# PP_3757, Chemotaxis protein CheY in Pseudomonas putida

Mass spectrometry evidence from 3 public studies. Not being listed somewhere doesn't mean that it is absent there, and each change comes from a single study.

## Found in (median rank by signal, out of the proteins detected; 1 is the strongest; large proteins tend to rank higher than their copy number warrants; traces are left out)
- cultured cells [#1800 of 2900 (2 studies, 1400 to 2200)]

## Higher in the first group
- 0.2 mM NaF vs no NaF in crcB deletion — Pseudomonas putida KT2440 cells in early exponential growth — 4.2× (n=3)

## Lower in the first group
- 50 uM PQQ vs DMSO, start-phase culture — Pseudomonas putida KT2440 cells — 1.5× (n=4)